Saccharomyces cerevisiae ISC1 (Inositol phosphosphingolipids phospholipase C)

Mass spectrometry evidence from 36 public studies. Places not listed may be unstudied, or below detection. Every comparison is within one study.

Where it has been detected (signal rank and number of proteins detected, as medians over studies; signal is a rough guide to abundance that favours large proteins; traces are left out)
cultured cells	no. 2000 of 3800 (29 studies, middle half 1600 to 2300)

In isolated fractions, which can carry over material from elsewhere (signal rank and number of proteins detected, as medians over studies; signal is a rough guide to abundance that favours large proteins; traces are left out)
cultured cells, vacuolar membrane	no. 420 of 2600 (1 study)
cultured cells, ER membranes, Rtn1 immunoisolation	no. 380 of 1600 (1 study)
cultured cells, mitochondria	no. 600 of 2800 (1 study)
cultured cells, 6,000 g pellet	no. 980 of 4000 (1 study)

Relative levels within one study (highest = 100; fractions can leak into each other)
fractions of cultured cells: ER membranes, Rtn1 immunoisolation 100, carbonate-washed membranes 24, crude membranes 12, whole 5
fractions of cultured cells: 6,000 g pellet 100, 1,000 g pellet 81, 3,000 g pellet 79, 12,000 g pellet 51, down to 24,000 g pellet 20

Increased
Saccharomyces cerevisiae chemostat cultures at dilution rate 0.2 per hour; nitrogen limitation (C/N 30) vs carbon limitation: 1.7x (n=2)
Saccharomyces cerevisiae chemostat cultures at dilution rate 0.2 per hour; nitrogen limitation (C/N 50) vs carbon limitation: 2x (n=2)
Saccharomyces cerevisiae chemostat cultures at dilution rate 0.2 per hour; nitrogen limitation (C/N 115) vs carbon limitation: 2.2x (n=2)
Saccharomyces cerevisiae W303-derived yeast cells; atg13 deletion vs wild type, both under nitrogen starvation: 1.5x (n=3)
Saccharomyces cerevisiae W303-derived yeast cells; atg13 pho81 double deletion vs wild type, both under nitrogen starvation: 1.5x (n=3)

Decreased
clarified lysate of Saccharomyces cerevisiae BY4742 cells from log-phase culture; desiccated and rehydrated soluble fraction vs total lysate: 3.3x (n=3)

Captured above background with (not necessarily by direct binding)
cobalt-affinity pull-downs from UV-irradiated Saccharomyces cerevisiae W303 cells; His-Hsc82 pull-down vs untagged strain pull-down: quantified only in His-Hsc82 WT (n=3)
anti-ALFA pull-downs from Saccharomyces cerevisiae cells; ALFA-tagged Lcb1 pull-down vs untagged control pull-down: 17x (n=3)
anti-ALFA pull-downs from Saccharomyces cerevisiae cells; ALFA-tagged Lcb1 lacking transmembrane helix 1 pull-down vs untagged control pull-down: 18x (n=3)